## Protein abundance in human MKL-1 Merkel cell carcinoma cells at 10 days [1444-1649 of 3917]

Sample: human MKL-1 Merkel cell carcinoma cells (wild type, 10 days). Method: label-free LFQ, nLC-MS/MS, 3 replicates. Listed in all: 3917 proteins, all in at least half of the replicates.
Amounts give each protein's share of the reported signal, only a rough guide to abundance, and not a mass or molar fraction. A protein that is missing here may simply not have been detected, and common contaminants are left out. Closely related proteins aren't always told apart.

Transcription elongation factor SPT5 (SUPT5H): 86 ppm; Nesprin-1 (SYNE1): 86 ppm; Golgin subfamily B member 1 (GOLGB1): 86 ppm; Vacuolar protein sorting-associated protein 45 (VPS45): 86 ppm; Heat shock 70 kDa protein 4L (HSPA4L): 85 ppm; CUGBP Elav-like family member 1 (CELF1): 85 ppm; Small ribosomal subunit protein uS14 (RPS29): 85 ppm; ATP-dependent RNA helicase DDX50 (DDX50): 85 ppm; Kinesin heavy chain isoform 5C (KIF5C): 85 ppm; Kinesin-like protein KIF21A (KIF21A): 85 ppm; D-beta-hydroxybutyrate dehydrogenase, mitochondrial (BDH1): 85 ppm; NSFL1 cofactor p47 (NSFL1C): 85 ppm; Transmembrane emp24 domain-containing protein 4 (TMED4): 85 ppm; Histone-binding protein RBBP7 (RBBP7): 85 ppm; Prenylcysteine oxidase 1 (PCYOX1): 84 ppm; Replication factor C subunit 5 (RFC5): 84 ppm; Serine/threonine-protein phosphatase 1 regulatory subunit 10 (PPP1R10): 84 ppm; E3 ubiquitin-protein ligase TRIM33 (TRIM33): 84 ppm; Adapter molecule crk (CRK): 84 ppm; Myristoylated alanine-rich C-kinase substrate (MARCKS): 84 ppm; Monofunctional C1-tetrahydrofolate synthase, mitochondrial (MTHFD1L): 84 ppm; Polyhomeotic-like protein 2 (PHC2): 84 ppm; Nucleoporin NUP188 (NUP188): 84 ppm; Poly(A) polymerase alpha (PAPOLA): 84 ppm; Protein RRP5 homolog (PDCD11): 84 ppm; Torsin-1A-interacting protein 1 (TOR1AIP1): 84 ppm; Transmembrane protein 205 (TMEM205): 84 ppm; DnaJ homolog subfamily C member 13 (DNAJC13): 83 ppm; Oxysterol-binding protein-related protein 8 (OSBPL8): 83 ppm; tRNA (adenine(58)-N(1))-methyltransferase non-catalytic subunit TRM6 (TRMT6): 83 ppm.
RNA-binding protein FXR1 (FXR1): 83 ppm; MARCKS-related protein (MARCKSL1): 83 ppm; 1,4-alpha-glucan-branching enzyme (GBE1): 83 ppm; Activating signal cointegrator 1 complex subunit 3 (ASCC3): 83 ppm; Succinate--CoA ligase [GDP-forming] subunit beta, mitochondrial (SUCLG2): 83 ppm; Kinetochore-associated protein 1 (KNTC1): 83 ppm; mRNA export factor RAE1 (RAE1): 83 ppm; Microtubule-associated protein 1 light chain 3 beta (MAP1LC3B/MAP1LC3B2): 83 ppm; Small ubiquitin-related modifier 1 (SUMO1/SUMO1P1): 82 ppm; Galactosylgalactosylxylosylprotein 3-beta-glucuronosyltransferase 3 (B3GAT3): 82 ppm; 2-oxoisovalerate dehydrogenase subunit beta, mitochondrial (BCKDHB): 82 ppm; TP53-binding protein 1 (TP53BP1): 82 ppm; DDB1- and CUL4-associated factor 1 (DCAF1): 82 ppm; Translation initiation factor eIF2B subunit delta (EIF2B4): 81 ppm; Ketosamine-3-kinase (FN3KRP): 81 ppm; Acyl-coenzyme A thioesterase 1 (ACOT1/ACOT2): 81 ppm; Multifunctional methyltransferase subunit TRM112-like protein (TRMT112): 81 ppm; N-acetylgalactosamine kinase (GALK2): 81 ppm; Palmitoyl-protein thioesterase 1 (PPT1): 81 ppm; Constitutive coactivator of PPAR-gamma-like protein 1 (FAM120A): 80 ppm; Translocator protein (TSPO): 80 ppm; Condensin complex subunit 3 (NCAPG): 80 ppm; Serine/threonine-protein phosphatase 4 regulatory subunit 3A (PPP4R3A): 80 ppm; Elongation factor Ts, mitochondrial (TSFM): 80 ppm; Metaxin-2 (MTX2): 80 ppm; Thioredoxin domain-containing protein 12 (TXNDC12): 80 ppm; E3 ubiquitin-protein ligase BRE1A (RNF20): 80 ppm; THO complex subunit 5 (THOC5): 80 ppm; Polyadenylate-binding protein-interacting protein 1 (PAIP1): 80 ppm; SWI/SNF complex subunit SMARCC2 (SMARCC2): 80 ppm.
Trifunctional enzyme subunit beta, mitochondrial (HADHB): 80 ppm; TIP41-like protein (TIPRL): 80 ppm; Pyridoxal-dependent decarboxylase domain-containing protein 1 (PDXDC1): 80 ppm; Nuclear protein localization protein 4 homolog (NPLOC4): 80 ppm; Adenosine 3'-phospho 5'-phosphosulfate transporter 1 (SLC35B2): 79 ppm; Exosome complex component RRP40 (EXOSC3): 79 ppm; Methylthioribose-1-phosphate isomerase (MRI1): 79 ppm; Tricarboxylate transport protein, mitochondrial (SLC25A1): 79 ppm; Protein enabled homolog (ENAH): 79 ppm; Transcriptional repressor CTCF (CTCF): 79 ppm; Cytochrome c oxidase subunit 2 (MT-CO2): 79 ppm; Protein Red (IK): 79 ppm; ADP-ribose glycohydrolase MACROD1 (MACROD1): 79 ppm; Large ribosomal subunit protein eL43 (RPL37A): 79 ppm; Deoxycytidine kinase (DCK): 78 ppm; Medium-chain specific acyl-CoA dehydrogenase, mitochondrial (ACADM): 78 ppm; Aldehyde dehydrogenase X, mitochondrial (ALDH1B1): 78 ppm; Elongin-B (ELOB): 78 ppm; Parafibromin (CDC73): 78 ppm; Ribosomal protein S6 kinase alpha-5 (RPS6KA5): 78 ppm; Lysosomal acid glucosylceramidase (GBA1): 77 ppm; Zinc finger MYM-type protein 2 (ZMYM2): 77 ppm; Translation machinery-associated protein 16 (TMA16): 77 ppm; Cyclin-dependent kinase 5 (CDK5): 77 ppm; Golgin subfamily A member 2 (GOLGA2): 77 ppm; tRNA N6-adenosine threonylcarbamoyltransferase (OSGEP): 77 ppm; 3-mercaptopyruvate sulfurtransferase (MPST): 77 ppm; Dolichyl-diphosphooligosaccharide--protein glycosyltransferase subunit MAGT1 (MAGT1): 77 ppm; 14 kDa phosphohistidine phosphatase (PHPT1): 77 ppm; THO complex subunit 6 (THOC6): 77 ppm.
Putative E3 ubiquitin-protein ligase UBR7 (UBR7): 76 ppm; RNA-binding protein 42 (RBM42): 76 ppm; Mothers against decapentaplegic homolog 4 (SMAD4): 76 ppm; Vesicle-associated membrane protein-associated protein A (VAPA): 76 ppm; Glucose 1,6-bisphosphate synthase (PGM2L1): 76 ppm; DNA damage-binding protein 2 (DDB2): 76 ppm; TOM1-like protein 1 (TOM1L1): 75 ppm; Protein O-GlcNAcase (OGA): 75 ppm; ATP-dependent RNA helicase DDX19A (DDX19A): 75 ppm; Transcription and mRNA export factor ENY2 (ENY2): 75 ppm; Splicing factor 3B subunit 4 (SF3B4): 75 ppm; Brefeldin A-inhibited guanine nucleotide-exchange protein 1 (ARFGEF1): 75 ppm; Regulation of nuclear pre-mRNA domain-containing protein 2 (RPRD2): 75 ppm; DNA-directed RNA polymerases I and III subunit RPAC1 (POLR1C): 75 ppm; Pyrroline-5-carboxylate reductase 2 (PYCR2): 75 ppm; Protein FAM50A (FAM50A/FAM50B): 74 ppm; N-alpha-acetyltransferase 25, NatB auxiliary subunit (NAA25): 74 ppm; Eukaryotic translation initiation factor 2A (EIF2A): 74 ppm; Protein phosphatase 3 catalytic subunit alpha (PPP3CA): 74 ppm; Syntaxin-1A (STX1A): 74 ppm; Inverted formin-2 (INF2): 74 ppm; SLC35A4 upstream open reading frame protein (SLC35A4): 74 ppm; Protein NipSnap homolog 2 (NIPSNAP2): 74 ppm; Cyclin-dependent kinase inhibitor 1B (CDKN1B): 74 ppm; THO complex subunit 1 (THOC1): 74 ppm; Nuclear RNA export factor 1 (NXF1): 74 ppm; Exosome complex component RRP41 (EXOSC4): 74 ppm; AT-rich interactive domain-containing protein 1A (ARID1A): 74 ppm; Guanine nucleotide-binding protein subunit alpha-13 (GNA13): 73 ppm; Nucleoporin SEH1 (SEH1L): 73 ppm.
Reticulocalbin-2 (RCN2): 73 ppm; Importin subunit alpha-7 (KPNA6/KPNA5): 73 ppm; COP9 signalosome complex subunit 8 (COPS8): 73 ppm; Splicing factor 3B subunit 5 (SF3B5): 73 ppm; Importin-4 (IPO4): 73 ppm; THO complex subunit 3 (THOC3): 73 ppm; Importin subunit alpha-1 (KPNA2): 73 ppm; Receptor expression-enhancing protein 5 (REEP5): 73 ppm; Uroporphyrinogen decarboxylase (UROD): 73 ppm; DnaJ homolog subfamily C member 11 (DNAJC11): 73 ppm; Nicastrin (NCSTN): 73 ppm; Succinate dehydrogenase cytochrome b560 subunit, mitochondrial (SDHC): 73 ppm; Helicase MOV-10 (MOV10): 73 ppm; Neudesin (NENF): 73 ppm; Cleavage stimulation factor subunit 1 (CSTF1): 73 ppm; V-type proton ATPase subunit H (ATP6V1H): 73 ppm; Exosome complex component RRP4 (EXOSC2): 72 ppm; Ester hydrolase C11orf54 (C11orf54): 72 ppm; MOB kinase activator 1B (MOB1B/MOB1A): 72 ppm; PITH domain-containing protein 1 (PITHD1): 72 ppm; NADH dehydrogenase [ubiquinone] flavoprotein 1, mitochondrial (NDUFV1): 72 ppm; Protein transport protein Sec16A (SEC16A): 72 ppm; Isoamyl acetate-hydrolyzing esterase 1 homolog (IAH1): 72 ppm; Methylcrotonoyl-CoA carboxylase beta chain, mitochondrial (MCCC2): 72 ppm; RNA-binding protein with serine-rich domain 1 (RNPS1): 71 ppm; Elongin-C (ELOC): 71 ppm; Zinc finger protein ubi-d4 (DPF2): 71 ppm; 2-oxoadipate dehydrogenase complex component E1 (DHTKD1): 71 ppm; Vitamin K epoxide reductase complex subunit 1-like protein 1 (VKORC1L1): 71 ppm; Trafficking protein particle complex subunit 3 (TRAPPC3): 71 ppm.
Guanine nucleotide-binding protein G(I)/G(S)/G(O) subunit gamma-4 (GNG4): 71 ppm; Peptidyl-prolyl cis-trans isomerase H (PPIH): 71 ppm; Arginase-2, mitochondrial (ARG2): 71 ppm; Cold shock domain-containing protein E1 (CSDE1): 71 ppm; Kinesin light chain 2 (KLC2): 71 ppm; BH3-interacting domain death agonist (BID): 71 ppm; Pre-rRNA-processing protein TSR1 homolog (TSR1): 71 ppm; Splicing factor 3B subunit 6 (SF3B6): 71 ppm; Rab3 GTPase-activating protein catalytic subunit (RAB3GAP1): 70 ppm; m7GpppX diphosphatase (DCPS): 70 ppm; Junction plakoglobin (JUP): 70 ppm; GTPase-activating protein and VPS9 domain-containing protein 1 (GAPVD1): 70 ppm; Clathrin interactor 1 (CLINT1): 70 ppm; Integrator complex subunit 3 (INTS3): 70 ppm; SWI/SNF-related matrix-associated actin-dependent regulator of chromatin subfamily E member 1 (SMARCE1): 70 ppm; Beta-galactosidase (GLB1): 70 ppm; Telomeric repeat-binding factor 2-interacting protein 1 (TERF2IP): 70 ppm; Signal recognition particle receptor subunit alpha (SRPRA): 70 ppm; Protein phosphatase 1A (PPM1A): 70 ppm; Coatomer subunit gamma-2 (COPG2): 70 ppm; Nurim (NRM): 69 ppm; Leukocyte surface antigen CD47 (CD47): 69 ppm; Endoplasmic reticulum aminopeptidase 1 (ERAP1): 69 ppm; Profilin-2 (PFN2): 69 ppm; Thrombospondin-1 (THBS1): 69 ppm; Oxysterol-binding protein-related protein 3 (OSBPL3): 69 ppm; UDP-N-acetylglucosamine--peptide N-acetylglucosaminyltransferase 110 kDa subunit (OGT): 69 ppm; N(G),N(G)-dimethylarginine dimethylaminohydrolase 1 (DDAH1): 69 ppm; Translation initiation factor eIF2B subunit beta (EIF2B2): 69 ppm; Lysophosphatidylserine lipase ABHD12 (ABHD12): 69 ppm.
tRNA methyltransferase 10 homolog C (TRMT10C): 69 ppm; Calcium load-activated calcium channel (TMCO1): 69 ppm; Ras-related protein Rab-3A (RAB3A): 69 ppm; Peptidyl-prolyl cis-trans isomerase-like 4 (PPIL4): 69 ppm; Ubiquitin carboxyl-terminal hydrolase 10 (USP10): 69 ppm; Guanine nucleotide-binding protein subunit alpha-11 (GNA11): 69 ppm; Tight junction protein 2 (TJP2): 68 ppm; AP-3 complex subunit mu-1 (AP3M1): 68 ppm; Cyclin-dependent kinase 4 (CDK4): 68 ppm; Lysosomal acid lipase/cholesteryl ester hydrolase (LIPA): 68 ppm; A-kinase anchor protein 8-like (AKAP8L): 68 ppm; Monocarboxylate transporter 1 (SLC16A1): 68 ppm; Exosome complex component RRP45 (EXOSC9): 68 ppm; Pinin (PNN): 68 ppm; Programmed cell death protein 10 (PDCD10): 68 ppm; GTPase NRas (NRAS): 68 ppm; Acetyl-CoA carboxylase 1 (ACACA): 68 ppm; Methyl-CpG-binding domain protein 3 (MBD3): 68 ppm; COP9 signalosome complex subunit 7b (COPS7B): 68 ppm; General transcription factor IIF subunit 1 (GTF2F1): 68 ppm; Epidermal growth factor receptor substrate 15 (EPS15): 68 ppm; C2 domain-containing protein 5 (C2CD5): 67 ppm; Nuclear factor 1 B-type (NFIB): 67 ppm; Zinc finger CCHC domain-containing protein 8 (ZCCHC8): 67 ppm; Replication factor C subunit 3 (RFC3): 67 ppm; Ribosome biogenesis protein WDR12 (WDR12): 67 ppm.